Title: DG 40:4

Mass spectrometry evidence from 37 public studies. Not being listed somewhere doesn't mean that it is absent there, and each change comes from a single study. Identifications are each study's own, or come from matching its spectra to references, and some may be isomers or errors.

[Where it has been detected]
• liver (Mus musculus)	7 studies
• sciatic nerve (Mus musculus)	3 studies
• blood plasma (Homo sapiens)	2 studies
• Huh-7 Lok cells (Homo sapiens)	2 studies
• kidney (Mus musculus)	2 studies
• retina (Mus musculus)	2 studies
• blood plasma (Mus musculus)	2 studies
• skeletal muscle (Mus musculus)	2 studies
• Huh7 cells (Homo sapiens)	1 study
• GSC 8-11 cells (Homo sapiens)	1 study
• skeletal muscle (Homo sapiens)	1 study
• muscle (Homo sapiens)	1 study
• liver (Homo sapiens)	1 study
• prostate (Homo sapiens)	1 study
• BE(2) cells (Homo sapiens)	1 study
• CHLA-122 cells (Homo sapiens)	1 study
• CHLA-15 cells (Homo sapiens)	1 study
• hepatocytes (Homo sapiens)	1 study
• HEK293T cells (Homo sapiens)	1 study
• frontal cortex (Homo sapiens)	1 study
• Hep3B cells (Homo sapiens)	1 study
• glioblastoma stem cells (Homo sapiens)	1 study
• dorsal root ganglion (Mus musculus)	1 study
• macrophages (Mus musculus)	1 study
• epididymal adipose tissue (Mus musculus)	1 study
• cerebral cortex (Mus musculus)	1 study
• heart (Mus musculus)	1 study
• inguinal adipose tissue (Mus musculus)	1 study
• perigonadal adipose tissue (Mus musculus)	1 study
• cerebrum (Mus musculus)	1 study
• blood plasma (Rattus norvegicus)	1 study
• supraspinatus muscle (Rattus norvegicus)	1 study
• distal colon (Rattus norvegicus)	1 study
• colon (Rattus norvegicus)	1 study
• intestinal neoplasm (Rattus norvegicus)	1 study
• hippocampus (Rattus norvegicus)	1 study

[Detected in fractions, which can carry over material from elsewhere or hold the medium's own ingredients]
• corpus luteum, lipid droplets (Bos taurus)	1 study
• frontal cortex, extracellular vesicles (Homo sapiens)	1 study

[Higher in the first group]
• aged (112 weeks) vs young (8 weeks), in cerebral cortex of male C57BL/6J mice: 1.8-fold (n=5)
• high fat diet vs control diet, in CHCHD10 S55L heterozygous mice, in heart of 75-day-old mice: 1.6-fold (n=8)

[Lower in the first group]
• fish oil vs control, in colon of rats: 3.8-fold (n=3)
• fish oil vs no fish oil, both with AOM, in colon of rats: 2.5-fold (n=3)
• fish oil vs no fish oil, without tumor, in distal colon of rats: 2.9-fold (n=3)
• fish oil vs no fish oil, with tumor, in distal colon of rats: 4-fold (n=3)
• 10 days after rotator cuff tear vs before tear, in left supraspinatus muscle of rats: 1.6-fold (n=5)